**Apoptosis-associated speck-like protein containing a CARD (I79_019425) in Cricetulus griseus [G3I7D8]**

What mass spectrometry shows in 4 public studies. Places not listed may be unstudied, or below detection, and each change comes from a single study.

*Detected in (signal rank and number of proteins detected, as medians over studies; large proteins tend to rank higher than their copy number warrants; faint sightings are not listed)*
• CHO-K1 cells	rank 1100 of 3000 (3 studies, 510 to 2000)

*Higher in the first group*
• CHO-K1 cells from 2 L bioreactor fed-batch cultivations | day 7 vs day 3 of fed-batch cultivation | 2.7× (n=3)

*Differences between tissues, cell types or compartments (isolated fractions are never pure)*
• Cricetulus griseus CHO-K1 cells | small extracellular vesicles vs soluble host cell protein, late death phase | quantified only in HCP late death (n=2)